Caenorhabditis elegans lpr-4 – LiPocalin-Related protein [Q23164]

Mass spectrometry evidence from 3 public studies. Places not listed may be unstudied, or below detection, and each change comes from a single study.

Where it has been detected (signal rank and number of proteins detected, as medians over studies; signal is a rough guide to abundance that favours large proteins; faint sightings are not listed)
* larva | #1100 of 3300 (1 study)
* young adult | #2600 of 4900 (1 study)

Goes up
* L3 larvae (exiting dauer) vs dauer larvae — whole daf-2(e1370) mutant Caenorhabditis elegans larvae — quantified only in L3 larva (n=3)

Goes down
* UV-B (60 mJ/cm2, 6 h) vs mock treatment — whole L1 larvae of Caenorhabditis elegans (wild type N2) — 33-fold (n=5)
* UV-B (60 mJ/cm2, 6 h) vs mock treatment — whole L1 larvae of Caenorhabditis elegans lin-52(n771) mutants — 41-fold (n=5)